# spns1 Protein spinster homolog 1 in Danio rerio

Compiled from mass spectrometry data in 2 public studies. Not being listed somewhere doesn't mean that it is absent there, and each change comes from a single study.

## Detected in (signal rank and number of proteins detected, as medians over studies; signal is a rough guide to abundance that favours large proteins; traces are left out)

PAC2 cells [#3300 of 6400 (1 study)]
embryo [#3600 of 7700 (1 study)]

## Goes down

zebrafish PAC2 embryonic cell line cultured cells | day 28 (late stationary phase) vs day 4 (early exponential phase) | 1.8x (n=3)